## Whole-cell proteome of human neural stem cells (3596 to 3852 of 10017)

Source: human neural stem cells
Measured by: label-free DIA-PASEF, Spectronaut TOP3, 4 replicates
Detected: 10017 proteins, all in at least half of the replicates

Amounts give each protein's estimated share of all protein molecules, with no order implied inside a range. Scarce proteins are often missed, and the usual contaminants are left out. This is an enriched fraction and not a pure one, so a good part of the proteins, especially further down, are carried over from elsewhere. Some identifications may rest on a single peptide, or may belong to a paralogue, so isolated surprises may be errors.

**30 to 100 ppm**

| gene | protein id | protein name |
| --- | --- | --- |
| ABHD17B | Q5VST6 | Alpha/beta hydrolase domain-containing protein 17B |
| ADAM17 | P78536 | Disintegrin and metalloproteinase domain-containing protein 17 |
| ANAPC4 | Q9UJX5 | Anaphase-promoting complex subunit 4 |
| APPL2 | Q8NEU8 | DCC-interacting protein 13-beta |
| ATP6V1B1 | P15313 | V-type proton ATPase subunit B, kidney isoform |
| AVEN | Q9NQS1 | Cell death regulator Aven |
| B3GLCT | Q6Y288 | Beta-1,3-glucosyltransferase |
| B4GALT7 | Q9UBV7 | Beta-1,4-galactosyltransferase 7 |
| BAG5 | Q9UL15 | BAG family molecular chaperone regulator 5 |
| BIN1 | O00499 | Myc box-dependent-interacting protein 1 |
| BRD8 | Q9H0E9 | Bromodomain-containing protein 8 |
| BUD23 | O43709 | 18S rRNA (guanine-N(7))-methyltransferase |
| C17orf75 | Q9HAS0 | Protein Njmu-R1 |
| CADM4 | Q8NFZ8 | Cell adhesion molecule 4 |
| CARS2 | Q9HA77 | Probable cysteine--tRNA ligase, mitochondrial |
| CCDC9 | Q9Y3X0 | Coiled-coil domain-containing protein 9 |
| CD200 | P41217 | OX-2 membrane glycoprotein |
| CDCA8 | Q53HL2 | Borealin |
| CDK7 | P50613 | Cyclin-dependent kinase 7 |
| CDYL | Q9Y232 | Chromodomain Y-like protein |
| CENPU | Q71F23 | Centromere protein U |
| CHD6 | Q8TD26 | Chromodomain-helicase-DNA-binding protein 6 |
| CHMP5 | Q9NZZ3 | Charged multivesicular body protein 5 |
| CIP2A | Q8TCG1 | Protein CIP2A |
| CISD1 | Q9NZ45 | CDGSH iron-sulfur domain-containing protein 1 |
| CLPTM1 | O96005 | Putative lipid scramblase CLPTM1 |
| CLYBL | Q8N0X4 | Citramalyl-CoA lyase, mitochondrial |
| CNIH1 | O95406 | Protein cornichon homolog 1 |
| COG7 | P83436 | Conserved oligomeric Golgi complex subunit 7 |
| COIL | P38432 | Coilin |
| CORO7 | P57737 | Coronin-7 |
| CRAT | P43155 | Carnitine O-acetyltransferase |
| CTDSPL2 | Q05D32 | CTD small phosphatase-like protein 2 |
| CUL4A | Q13619 | Cullin-4A |
| CYBC1 | Q9BQA9 | Cytochrome b-245 chaperone 1 |
| DAAM1 | Q9Y4D1 | Disheveled-associated activator of morphogenesis 1 |
| DDB2 | Q92466 | DNA damage-binding protein 2 |
| DDX51 | Q8N8A6 | ATP-dependent RNA helicase DDX51 |
| DHX29 | Q7Z478 | ATP-dependent RNA helicase DHX29 |
| DIP2A | Q14689 | Disco-interacting protein 2 homolog A |
| DNAAF10 | Q96MX6 | Dynein axonemal assembly factor 10 |
| DNAH3 | Q8TD57 | Dynein axonemal heavy chain 3 |
| DNAJC16 | Q9Y2G8 | DnaJ homolog subfamily C member 16 |
| DPY19L3 | Q6ZPD9 | Protein C-mannosyl-transferase DPY19L3 |
| DROSHA | Q9NRR4 | Ribonuclease 3 |
| DVL2 | O14641 | Segment polarity protein dishevelled homolog DVL-2 |
| EHBP1 | Q8NDI1 | EH domain-binding protein 1 |
| EIF1 | P41567 | Eukaryotic translation initiation factor 1 |
| EIF2AK4 | Q9P2K8 | eIF-2-alpha kinase GCN2 |
| ELOA | Q14241 | Elongin-A |
| EMC3 | Q9P0I2 | ER membrane protein complex subunit 3 |
| EMC7 | Q9NPA0 | Endoplasmic reticulum membrane protein complex subunit 7 |
| EMC8 | O43402 | ER membrane protein complex subunit 8 |
| EP400 | Q96L91 | E1A-binding protein p400 |
| EPHA4 | P54764 | Ephrin type-A receptor 4 |
| EPHB2 | P29323 | Ephrin type-B receptor 2 |
| EPHX2 | P34913 | Bifunctional epoxide hydrolase 2 |
| EPN2 | O95208 | Epsin-2 |
| ERCC3 | P19447 | General transcription and DNA repair factor IIH helicase/translocase subunit XPB |
| ERI1 | Q8IV48 | 3'-5' exoribonuclease 1 |
| FAM136A | Q96C01 | Protein FAM136A |
| FAM169A | Q9Y6X4 | Soluble lamin-associated protein of 75 kDa |
| FAM177A1 | Q8N128 | Protein FAM177A1 |
| FASTKD2 | Q9NYY8 | FAST kinase domain-containing protein 2, mitochondrial |
| FBXL18 | Q96ME1 | F-box/LRR-repeat protein 18 |
| FBXO30 | Q8TB52 | F-box only protein 30 |
| FER | P16591 | Tyrosine-protein kinase Fer |
| FNBP1 | Q96RU3 | Formin-binding protein 1 |
| GAK | O14976 | Cyclin-G-associated kinase |
| GALK1 | P51570 | Galactokinase |
| GBA1 | P04062 | Lysosomal acid glucosylceramidase |
| GCDH | Q92947 | Glutaryl-CoA dehydrogenase, mitochondrial |
| GEMIN4 | P57678 | Gem-associated protein 4 |
| GMPPA | Q96IJ6 | Mannose-1-phosphate guanylyltransferase regulatory subunit alpha |
| GNAZ | P19086 | Guanine nucleotide-binding protein G(z) subunit alpha |
| GOLM1 | Q8NBJ4 | Golgi membrane protein 1 |
| GPAT4 | Q86UL3 | Glycerol-3-phosphate acyltransferase 4 |
| GPC4 | O75487 | Glypican-4 |
| GRID2IP | A4D2P6 | Delphilin |
| GSDME | O60443 | Gasdermin-E |
| GSTCD | Q8NEC7 | Glutathione S-transferase C-terminal domain-containing protein |
| GSTM3 | P21266 | Glutathione S-transferase Mu 3 |
| GTF2A1 | P52655 | Transcription initiation factor IIA subunit 1 |
| H3-3A | P84243 | Histone H3.3 |
| H3C1 | P68431 | Histone H3.1 |
| HOMER3 | Q9NSC5 | Homer protein homolog 3 |
| HSF1 | Q00613 | Heat shock factor protein 1 |
| IFIT5 | Q13325 | Interferon-induced protein with tetratricopeptide repeats 5 |
| IFT140 | Q96RY7 | Intraflagellar transport protein 140 homolog |
| IRF2BPL | Q9H1B7 | Probable E3 ubiquitin-protein ligase IRF2BPL |
| ITGA2 | P17301 | Integrin alpha-2 |
| ITGA7 | Q13683 | Integrin alpha-7 |
| KLHDC4 | Q8TBB5 | Kelch domain-containing protein 4 |
| LAMA1 | P25391 | Laminin subunit alpha-1 |
| LAMTOR2 | Q9Y2Q5 | Ragulator complex protein LAMTOR2 |
| LAMTOR4 | Q0VGL1 | Ragulator complex protein LAMTOR4 |
| LDAF1 | Q96B96 | Lipid droplet assembly factor 1 |
| LGALS7 | P47929 | Galectin-7 |
| LIN7C | Q9NUP9 | Protein lin-7 homolog C |
| LNPEP | Q9UIQ6 | Leucyl-cystinyl aminopeptidase |
| LRRC20 | Q8TCA0 | Leucine-rich repeat-containing protein 20 |
| LZIC | Q8WZA0 | Protein LZIC |
| LZTS2 | Q9BRK4 | Leucine zipper putative tumor suppressor 2 |
| MAGED1 | Q9Y5V3 | Melanoma-associated antigen D1 |
| MAN2A1 | Q16706 | Alpha-mannosidase 2 |
| MAP3K20 | Q9NYL2 | Mitogen-activated protein kinase kinase kinase 20 |
| MARK2 | Q7KZI7 | Serine/threonine-protein kinase MARK2 |
| MBD3 | O95983 | Methyl-CpG-binding domain protein 3 |
| MCAT | Q8IVS2 | Malonyl-CoA-acyl carrier protein transacylase, mitochondrial |
| MED22 | Q15528 | Mediator of RNA polymerase II transcription subunit 22 |
| MED4 | Q9NPJ6 | Mediator of RNA polymerase II transcription subunit 4 |
| METTL5 | Q9NRN9 | rRNA N(6)-adenosine-methyltransferase METTL5 |
| MFN2 | O95140 | Mitofusin-2 |
| MMAB | Q96EY8 | Corrinoid adenosyltransferase MMAB |
| MMTAG2 | Q9BU76 | Multiple myeloma tumor-associated protein 2 |
| MOSPD2 | Q8NHP6 | Motile sperm domain-containing protein 2 |
| MPI | P34949 | Mannose-6-phosphate isomerase |
| MPP2 | Q14168 | MAGUK p55 subfamily member 2 |
| MRPL16 | Q9NX20 | Large ribosomal subunit protein uL16m |
| MRPL30 | Q8TCC3 | Large ribosomal subunit protein uL30m |
| MRPL49 | Q13405 | Large ribosomal subunit protein mL49 |
| MRPL54 | Q6P161 | Large ribosomal subunit protein mL54 |
| MRPS5 | P82675 | Small ribosomal subunit protein uS5m |
| MRTFB | Q9ULH7 | Myocardin-related transcription factor B |
| MTR | Q99707 | Methionine synthase |
| MTRES1 | Q9P0P8 | Mitochondrial transcription rescue factor 1 |
| MYCBP2 | O75592 | E3 ubiquitin-protein ligase MYCBP2 |
| N4BP1 | O75113 | NEDD4-binding protein 1 |
| N4BP2 | Q86UW6 | NEDD4-binding protein 2 |
| NAPG | Q99747 | Gamma-soluble NSF attachment protein |
| NAPRT | Q6XQN6 | Nicotinate phosphoribosyltransferase |
| NEMF | O60524 | Ribosome quality control complex subunit NEMF |
| NFS1 | Q9Y697 | Cysteine desulfurase |
| NFXL1 | Q6ZNB6 | NF-X1-type zinc finger protein NFXL1 |
| NOB1 | Q9ULX3 | RNA-binding protein NOB1 |
| NOP14 | P78316 | Nucleolar protein 14 |
| NOVA1 | P51513 | RNA-binding protein Nova-1 |
| NPTN | Q9Y639 | Neuroplastin |
| NR2F6 | P10588 | Nuclear receptor subfamily 2 group F member 6 |
| NSRP1 | Q9H0G5 | Nuclear speckle splicing regulatory protein 1 |
| NSUN6 | Q8TEA1 | tRNA (cytosine(72)-C(5))-methyltransferase NSUN6 |
| NUDT11 | Q96G61 | Diphosphoinositol polyphosphate phosphohydrolase 3-beta |
| NUDT15 | Q9NV35 | Nucleotide triphosphate diphosphatase NUDT15 |
| ORC2 | Q13416 | Origin recognition complex subunit 2 |
| ORC5 | O43913 | Origin recognition complex subunit 5 |
| OTUD4 | Q01804 | OTU domain-containing protein 4 |
| PACS1 | Q6VY07 | Phosphofurin acidic cluster sorting protein 1 |
| PAFAH1B2 | P68402 | Platelet-activating factor acetylhydrolase IB subunit alpha2 |
| PCBD1 | P61457 | Pterin-4-alpha-carbinolamine dehydratase |
| PCBP4 | P57723 | Poly(rC)-binding protein 4 |
| PCDH7 | O60245 | Protocadherin-7 |
| PDIA5 | Q14554 | Protein disulfide-isomerase A5 |
| PDLIM4 | P50479 | PDZ and LIM domain protein 4 |
| PFDN1 | O60925 | Prefoldin subunit 1 |
| PHF10 | Q8WUB8 | PHD finger protein 10 |
| PIK3R4 | Q99570 | Phosphoinositide 3-kinase regulatory subunit 4 |
| PITRM1 | Q5JRX3 | Presequence protease, mitochondrial |
| PKP1 | Q13835 | Plakophilin-1 |
| PLEKHO2 | Q8TD55 | Pleckstrin homology domain-containing family O member 2 |
| PLK1 | P53350 | Serine/threonine-protein kinase PLK1 |
| PLPP3 | O14495 | Phospholipid phosphatase 3 |
| PNKP | Q96T60 | Bifunctional polynucleotide phosphatase/kinase |
| PNPLA6 | Q8IY17 | Patatin-like phospholipase domain-containing protein 6 |
| POLE3 | Q9NRF9 | DNA polymerase epsilon subunit 3 |
| POP7 | O75817 | Ribonuclease P protein subunit p20 |
| PPIE | Q9UNP9 | Peptidyl-prolyl cis-trans isomerase E |
| PPIL3 | Q9H2H8 | Peptidyl-prolyl cis-trans isomerase-like 3 |
| PPM1F | P49593 | Protein phosphatase 1F |
| PPP3R1 | P63098 | Calcineurin subunit B type 1 |
| PRKAB1 | Q9Y478 | 5'-AMP-activated protein kinase subunit beta-1 |
| PRKAG1 | P54619 | 5'-AMP-activated protein kinase subunit gamma-1 |
| PSMC3IP | Q9P2W1 | Homologous-pairing protein 2 homolog |
| PSMG3 | Q9BT73 | Proteasome assembly chaperone 3 |
| PTRH2 | Q9Y3E5 | Peptidyl-tRNA hydrolase 2, mitochondrial |
| QPCTL | Q9NXS2 | Glutaminyl-peptide cyclotransferase-like protein |
| RABGGTA | Q92696 | Geranylgeranyl transferase type-2 subunit alpha |
| RACGAP1 | Q9H0H5 | Rac GTPase-activating protein 1 |
| RALGAPB | Q86X10 | Ral GTPase-activating protein subunit beta |
| RASA2 | Q15283 | Ras GTPase-activating protein 2 |
| RBIS | Q8N0T1 | Ribosomal biogenesis factor |
| RBM6 | P78332 | RNA-binding protein 6 |
| RBMX2 | Q9Y388 | RNA-binding motif protein, X-linked 2 |
| RELA | Q04206 | Transcription factor p65 |
| RIC8A | Q9NPQ8 | Chaperone Ric-8A |
| RMI2 | Q96E14 | RecQ-mediated genome instability protein 2 |
| RNASEH2A | O75792 | Ribonuclease H2 subunit A |
| RPS21 | P63220 | Small ribosomal subunit protein eS21 |
| RPS4Y1 | P22090 | Small ribosomal subunit protein eS4, Y isoform 1 |
| RPUSD2 | Q8IZ73 | Pseudouridylate synthase RPUSD2 |
| RRAS2 | P62070 | Ras-related protein R-Ras2 |
| RRP1 | P56182 | Ribosomal RNA processing protein 1 homolog A |
| RTN1 | Q16799 | Reticulon-1 |
| SAP30 | O75446 | Histone deacetylase complex subunit SAP30 |
| SBNO1 | A3KN83 | Protein strawberry notch homolog 1 |
| SCAMP2 | O15127 | Secretory carrier-associated membrane protein 2 |
| SCO1 | O75880 | Protein SCO1 homolog, mitochondrial |
| SCPEP1 | Q9HB40 | Retinoid-inducible serine carboxypeptidase |
| SDHC | Q99643 | Succinate dehydrogenase cytochrome b560 subunit, mitochondrial |
| SDHD | O14521 | Succinate dehydrogenase [ubiquinone] cytochrome b small subunit, mitochondrial |
| SFSWAP | Q12872 | Splicing factor, suppressor of white-apricot homolog |
| SGF29 | Q96ES7 | SAGA-associated factor 29 |
| SH3GLB2 | Q9NR46 | Endophilin-B2 |
| SKA1 | Q96BD8 | SKA complex subunit 1 |
| SKA3 | Q8IX90 | Spindle and kinetochore-associated protein 3 |
| SLC25A17 | O43808 | Peroxisomal membrane protein PMP34 |
| SLC27A1 | Q6PCB7 | Long-chain fatty acid transport protein 1 |
| SLC31A1 | O15431 | High affinity copper uptake protein 1 |
| SLMAP | Q14BN4 | Sarcolemmal membrane-associated protein |
| SMARCA1 | P28370 | SWI/SNF-related matrix-associated actin-dependent regulator of chromatin subfamily A member 1 |
| SMCO4 | Q9NRQ5 | Single-pass membrane and coiled-coil domain-containing protein 4 |
| SNX10 | Q9Y5X0 | Sorting nexin-10 |
| SPG21 | Q9NZD8 | Maspardin |
| SRA1 | Q9HD15 | Steroid receptor RNA activator 1 |
| STIM1 | Q13586 | Stromal interaction molecule 1 |
| SURF1 | Q15526 | Surfeit locus protein 1 |
| SURF6 | O75683 | Surfeit locus protein 6 |
| SUZ12 | Q15022 | Polycomb protein SUZ12 |
| TAF8 | Q7Z7C8 | Transcription initiation factor TFIID subunit 8 |
| TAGLN3 | Q9UI15 | Transgelin-3 |
| TAOK1 | Q7L7X3 | Serine/threonine-protein kinase TAO1 |
| TBC1D4 | O60343 | TBC1 domain family member 4 |
| TBC1D9B | Q66K14 | TBC1 domain family member 9B |
| TBL3 | Q12788 | Transducin beta-like protein 3 |
| TIMM21 | Q9BVV7 | Mitochondrial import inner membrane translocase subunit Tim21 |
| TIMMDC1 | Q9NPL8 | Complex I assembly factor TIMMDC1, mitochondrial |
| TLCD3A | Q8TBR7 | TLC domain-containing protein 3A |
| TMEM67 | Q5HYA8 | Meckelin |
| TOR1A | O14656 | Torsin-1A |
| TPPP3 | Q9BW30 | Tubulin polymerization-promoting protein family member 3 |
| TRABD | Q9H4I3 | TraB domain-containing protein |
| TRIM27 | P14373 | Zinc finger protein RFP |
| TRIM5 | Q9C035 | Tripartite motif-containing protein 5 |
| TSEN15 | Q8WW01 | tRNA-splicing endonuclease subunit Sen15 |
| TSSC4 | Q9Y5U2 | U5 small nuclear ribonucleoprotein TSSC4 |
| TST | Q16762 | Thiosulfate sulfurtransferase |
| TYRO3 | Q06418 | Tyrosine-protein kinase receptor TYRO3 |
| UBA52 | P62987 | Ubiquitin-ribosomal protein eL40 fusion protein |
| USP3 | Q9Y6I4 | Ubiquitin carboxyl-terminal hydrolase 3 |
| VAC14 | Q08AM6 | Protein VAC14 homolog |
| VCAN | P13611 | Versican core protein |
| VIPAS39 | Q9H9C1 | Spermatogenesis-defective protein 39 homolog |
| VIRMA | Q69YN4 | Protein virilizer homolog |
| VPS16 | Q9H269 | Vacuolar protein sorting-associated protein 16 homolog |
| VPS51 | Q9UID3 | Vacuolar protein sorting-associated protein 51 homolog |
| VWA5A | O00534 | von Willebrand factor A domain-containing protein 5A |
| WASF3 | Q9UPY6 | Actin-binding protein WASF3 |
| WDR3 | Q9UNX4 | WD repeat-containing protein 3 |
| WDR36 | Q8NI36 | WD repeat-containing protein 36 |
| WDR4 | P57081 | tRNA (guanine-N(7)-)-methyltransferase non-catalytic subunit WDR4 |
| XRCC4 | Q13426 | DNA repair protein XRCC4 |
| YEATS4 | O95619 | YEATS domain-containing protein 4 |
| ZHX2 | Q9Y6X8 | Zinc fingers and homeoboxes protein 2 |
| ZMAT2 | Q96NC0 | Zinc finger matrin-type protein 2 |
| ZNF280B | Q86YH2 | Zinc finger protein 280B |
| ZNF281 | Q9Y2X9 | Zinc finger protein 281 |
| ZNF574 | Q6ZN55 | Zinc finger protein 574 |
| ZNF787 | Q6DD87 | Zinc finger protein 787 |